== Copper homeostasis protein cutC homolog (CUTC), Gallus gallus [Q5ZKA1] ==

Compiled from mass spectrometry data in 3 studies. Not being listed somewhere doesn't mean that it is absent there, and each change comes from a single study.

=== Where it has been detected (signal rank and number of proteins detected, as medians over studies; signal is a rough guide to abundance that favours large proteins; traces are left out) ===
brain — rank 2300 of 6300 (1 study)
liver — rank 2500 of 5300 (1 study)
chondrogenic micromass culture — rank 4000 of 5900 (1 study)

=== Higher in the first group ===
day 15 vs day 1 of chondrogenic culture [chondrogenic micromass cultures from chicken embryonic limb bud chondroprogenitor cells]: 3.5x (n=3)
day 6 vs day 1 of chondrogenic culture [chondrogenic micromass cultures from chicken embryonic limb bud chondroprogenitor cells]: 2.7x (n=3)